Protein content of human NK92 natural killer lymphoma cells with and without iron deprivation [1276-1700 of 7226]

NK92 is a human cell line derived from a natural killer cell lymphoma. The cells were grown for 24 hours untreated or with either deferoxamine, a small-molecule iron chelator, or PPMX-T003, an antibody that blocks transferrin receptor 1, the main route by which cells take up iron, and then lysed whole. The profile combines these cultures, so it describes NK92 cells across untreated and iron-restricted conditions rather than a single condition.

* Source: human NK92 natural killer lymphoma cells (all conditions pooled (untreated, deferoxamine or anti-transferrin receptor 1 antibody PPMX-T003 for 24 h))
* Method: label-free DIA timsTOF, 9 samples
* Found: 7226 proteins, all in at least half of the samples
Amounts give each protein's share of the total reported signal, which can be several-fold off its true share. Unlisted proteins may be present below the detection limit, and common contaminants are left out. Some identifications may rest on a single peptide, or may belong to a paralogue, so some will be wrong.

* GSTK1	0.017%
* STARD7	0.017%
* GOLT1B	0.017%
* OGT	0.017%
* NCALD	0.017%
* EXOSC5	0.017%
* BABAM2	0.017%
* UBE2K	0.017%
* TBC1D4	0.017%
* PSAT1	0.017%
* HEATR3	0.017%
* CPSF7	0.017%
* ACADM	0.017%
* ELMO2	0.017%
* RBM25	0.017%
* PRKCH	0.017%
* CDS2	0.017%
* ROMO1	0.017%
* DNAJC7	0.017%
* UBLCP1	0.017%
* SRSF5	0.017%
* PPP1CB	0.017%
* USP24	0.017%
* EIF4E2	0.017%
* CCR1	0.017%
* GPD2	0.017%
* TOMM34	0.017%
* TCOF1	0.017%
* U2SURP	0.017%
* LMNB2	0.017%
* USP15	0.017%
* MED1	0.017%
* DPP3	0.017%
* SMC4	0.017%
* IFI35	0.017%
* FLOT2	0.017%
* DNM1L	0.017%
* CTSW	0.017%
* Q9HBB9 (HC56)	0.017%
* A1BG	0.017%
* IKZF3	0.017%
* AAAS	0.017%
* TPR	0.017%
* MRPS18C	0.017%
* RPAP1	0.017%
* FIS1	0.017%
* B7Z4T3 (cDNA FLJ51903, highly similar to Stress-70 protein, mitochondrial)	0.017%
* FBXO6	0.017%
* TUBA1B	0.017%
* IFITM1/IFITM3/IFITM2	0.017%
* HOOK3	0.017%
* XPOT	0.017%
* PPT1	0.017%
* NUDT16L1	0.017%
* SUPT5H	0.017%
* EIF3F	0.017%
* RAD21	0.017%
* TMX3	0.017%
* HMGA1	0.017%
* NCOA5	0.017%
* UBXN1	0.017%
* DCTN1	0.017%
* ZPR1	0.017%
* EIF3H	0.017%
* APOBEC3B	0.017%
* DNAJB11	0.017%
* FUNDC1	0.017%
* DYNC1LI1	0.017%
* RCSD1	0.017%
* LSM1	0.017%
* AP3B1	0.017%
* DNPEP	0.017%
* RP2	0.017%
* MPST	0.017%
* DHX30	0.017%
* UTP20	0.017%
* BRAT1	0.016%
* LRCH4	0.016%
* TRIR	0.016%
* RPRD2	0.016%
* PES1	0.016%
* TRAM1	0.016%
* ATP6V1A	0.016%
* GIMAP7	0.016%
* USP10	0.016%
* ETFB	0.016%
* CBX5	0.016%
* DRAP1	0.016%
* GMFG	0.016%
* GEMIN8	0.016%
* ZW10	0.016%
* SLC25A6	0.016%
* TOP1MT	0.016%
* BZW2	0.016%
* COPS4	0.016%
* CEP97	0.016%
* AHCYL2	0.016%
* GYS1	0.016%
* TRMT2A	0.016%
* PARP9	0.016%
* FAM98A	0.016%
* GABARAPL2	0.016%
* LTA4H	0.016%
* MRE11	0.016%
* CYBA	0.016%
* CENPH	0.016%
* TBC1D15	0.016%
* PRKAR1A	0.016%
* PPP4R3A	0.016%
* ABHD14B	0.016%
* EPS15	0.016%
* MAPK3	0.016%
* SLC25A40	0.016%
* FOXK1	0.016%
* PARG	0.016%
* DNAJA2	0.016%
* AP2S1	0.016%
* Q8TA92 (Similar to AFG3 ATPase family gene 3-like 2 (Yeast))	0.016%
* LPCAT1	0.016%
* B2R514 (COP9 signalosome complex subunit 6)	0.016%
* CUL4A	0.016%
* PDCD11	0.016%
* HSDL2	0.016%
* RAB1B	0.016%
* TRAPPC4	0.016%
* PAPSS1	0.016%
* B4DHL7 (Pyridoxal-dependent decarboxylase domain-containing protein 1)	0.016%
* WDR82	0.016%
* TCERG1	0.016%
* PIK3CG	0.016%
* FKBP4	0.016%
* DLAT	0.016%
* GRSF1	0.016%
* KIF2A	0.016%
* SMARCB1	0.016%
* RTCA	0.016%
* A8K3W9 (cDNA FLJ77842)	0.016%
* PDE12	0.016%
* SAR1A	0.015%
* PLEKHO2	0.015%
* CCDC124	0.015%
* BUD31	0.015%
* ATXN2L	0.015%
* OSBPL9	0.015%
* HDAC2	0.015%
* SUB1	0.015%
* OGFR	0.015%
* LSS	0.015%
* H2AC21	0.015%
* SMC3	0.015%
* STAMBPL1	0.015%
* ASF1B	0.015%
* MOB3A	0.015%
* RTN3	0.015%
* TIA1	0.015%
* RFC5	0.015%
* OAS2	0.015%
* GRAP2	0.015%
* HADH	0.015%
* H1-3	0.015%
* SEC24B	0.015%
* SAP18	0.015%
* CDKN2A	0.015%
* ARIH2	0.015%
* SAR1B	0.015%
* RPA2	0.015%
* ARAP1	0.015%
* POLR1B	0.015%
* UBE2S	0.015%
* RPS6KA5	0.015%
* UBXN4	0.015%
* ISOC2	0.015%
* WRNIP1	0.015%
* SNAP29	0.015%
* BMS1	0.015%
* PTGES2	0.015%
* OSBPL11	0.015%
* STK39	0.015%
* UCK2	0.015%
* HINT1	0.015%
* PPP2R1B	0.015%
* HK2	0.015%
* IFT25	0.015%
* ARHGAP45	0.015%
* BET1	0.015%
* PRRC2C	0.015%
* GTF3C4	0.015%
* AIFM1	0.015%
* DCAF13	0.015%
* LPCAT4	0.015%
* BCAS2	0.015%
* INPP4A	0.015%
* SUMF2	0.015%
* ARHGEF1	0.015%
* SH2D2A	0.015%
* TTI1	0.015%
* LYAR	0.015%
* DDX6	0.015%
* SPTLC1	0.015%
* THOP1	0.015%
* GBP2	0.015%
* MRPL47	0.015%
* MRPL11	0.015%
* OSBPL8	0.015%
* HNRNPUL2	0.015%
* GLO1	0.015%
* MRPL19	0.015%
* SLTM	0.015%
* CIRBP	0.015%
* CTU2	0.015%
* PXK	0.015%
* POLR1C	0.015%
* NCDN	0.015%
* ATP2B4	0.014%
* DUSP12	0.014%
* MED27	0.014%
* STK24	0.014%
* RHOA	0.014%
* RBM12	0.014%
* MRPL44	0.014%
* SMG9	0.014%
* OGDH	0.014%
* NLE1	0.014%
* GATD1	0.014%
* TBCB	0.014%
* GUF1	0.014%
* RRM1	0.014%
* SMIM11	0.014%
* TRIM26	0.014%
* PRPF4	0.014%
* DNM3	0.014%
* NPC1	0.014%
* GNL1	0.014%
* A5Y5A3 (PC1/MRPS28 fusion protein)	0.014%
* PAK2	0.014%
* POLDIP2	0.014%
* MAP7D1	0.014%
* IDI1	0.014%
* RPL7L1	0.014%
* MYD88	0.014%
* SHFL	0.014%
* PNPO	0.014%
* NDUFV2	0.014%
* SF3B6	0.014%
* STAU1	0.014%
* EIF2A	0.014%
* RPA1	0.014%
* RNMT	0.014%
* GRB2	0.014%
* DKFZp686L17145	0.014%
* UBA2	0.014%
* NOC3L	0.014%
* ALDH3A2	0.014%
* CYFIP2	0.014%
* AP4E1	0.014%
* TFB2M	0.014%
* TUBG1	0.014%
* NCAM1	0.014%
* NOP16	0.014%
* NRDC	0.014%
* DLST	0.014%
* ABCF2	0.014%
* RHBDD2	0.014%
* PSPC1	0.014%
* SFT2D2	0.014%
* DHX37	0.014%
* NUP155	0.014%
* PTTG1IP	0.014%
* SIN3A	0.014%
* EXOSC2	0.014%
* ACAD9	0.014%
* EMC3	0.014%
* TTC1	0.014%
* KSR1	0.014%
* NOP9	0.014%
* FLOT1	0.014%
* ATP13A1	0.014%
* PRPSAP1	0.014%
* HMOX2	0.014%
* DNAJC8	0.014%
* FAM136A	0.014%
* GSPT1	0.014%
* NDUFV1	0.014%
* SKIC2	0.014%
* LRPAP1	0.014%
* PDCD6IP	0.014%
* RAB21	0.014%
* STT3B	0.014%
* DYNLT1	0.014%
* TUBB8	0.014%
* RNF114	0.014%
* PRIM1	0.014%
* AKAP8	0.014%
* SEC11A	0.014%
* SUMO1	0.014%
* TK1	0.014%
* DYM	0.014%
* ITCH	0.014%
* SCAMP3	0.014%
* CDC73	0.014%
* NDUFS5	0.014%
* EIF4A2	0.014%
* DGKE	0.014%
* VPS16	0.014%
* MRPL46	0.014%
* PXN	0.014%
* CIAPIN1	0.014%
* MTHFD2	0.014%
* WDR4	0.014%
* PUM3	0.014%
* POLD1	0.014%
* PARP4	0.014%
* SRP72	0.014%
* DHFR	0.014%
* WDR3	0.014%
* ATP5MG	0.014%
* SLC7A5	0.014%
* APOL2	0.013%
* CHEK1	0.013%
* USP9X	0.013%
* RCE1	0.013%
* CAT	0.013%
* RBM22	0.013%
* ARID3B	0.013%
* SMS	0.013%
* SART1	0.013%
* RBM34	0.013%
* ABHD12	0.013%
* POLR2E	0.013%
* B3KM58 (glutaminase)	0.013%
* CERS2	0.013%
* CNOT9	0.013%
* CDK11A	0.013%
* DR1	0.013%
* MCMBP	0.013%
* NDUFB9	0.013%
* SRP68	0.013%
* MRPS30	0.013%
* PRPF3	0.013%
* ADGRE5	0.013%
* ANXA7	0.013%
* ATP6V1B2	0.013%
* CCAR2	0.013%
* ATOX1	0.013%
* DENR	0.013%
* CPSF6	0.013%
* WDR18	0.013%
* TYMS	0.013%
* HEMK2	0.013%
* RASSF5	0.013%
* DIABLO	0.013%
* OXSR1	0.013%
* NRROS	0.013%
* NEK9	0.013%
* ND4	0.013%
* NAA25	0.013%
* SSRP1	0.013%
* LSM14A	0.013%
* HNRNPA3	0.013%
* PIGS	0.013%
* FKBP11	0.013%
* TCEA1	0.013%
* CD53	0.013%
* VAV1	0.013%
* BCCIP	0.013%
* RAB11FIP1	0.013%
* PITPNB	0.013%
* RUFY1	0.013%
* SPC24	0.013%
* BOD1L1	0.013%
* SUGT1	0.013%
* GSPT2	0.013%
* DDX52	0.013%
* MEPCE	0.013%
* NSF	0.013%
* NOC4L	0.013%
* UBA5	0.013%
* PPID	0.013%
* VPS4B	0.013%
* ACTN2	0.013%
* ADD1	0.013%
* NUTF2	0.013%
* ITGB7	0.013%
* AAR2	0.013%
* RAD50	0.013%
* TRMT112	0.013%
* CDK4	0.013%
* RIOK2	0.013%
* TIMM17A	0.013%
* HEL-213	0.013%
* B7Z4C7 (cDNA FLJ57321, moderately similar to Moesin)	0.013%
* PPAT	0.013%
* EIF2D	0.013%
* TTLL12	0.013%
* LRRC8C	0.013%
* GNL3L	0.013%
* SEC61A1	0.013%
* SDAD1	0.013%
* B4E1B2 (Serotransferrin)	0.013%
* CRLF3	0.013%
* SUPT6H	0.013%
* PSMF1	0.013%
* ITPA	0.013%
* GBP4	0.013%
* MED4	0.013%
* ATP6V0A2	0.013%
* SEPTIN1	0.013%
* SEC61B	0.013%
* PGRMC1	0.013%
* NUP205	0.013%
* CNP	0.013%
* POP1	0.013%
* ATP6AP2	0.013%
* NAA40	0.013%
* DKC1	0.013%
* MRPL4	0.013%
* TBCE	0.013%
* RUNX3	0.013%
* CHTF18	0.013%
* SGF29	0.013%
* TSR1	0.013%
* SBDS	0.013%
* TXNL1	0.013%
* YY1	0.013%
* TTC9C	0.012%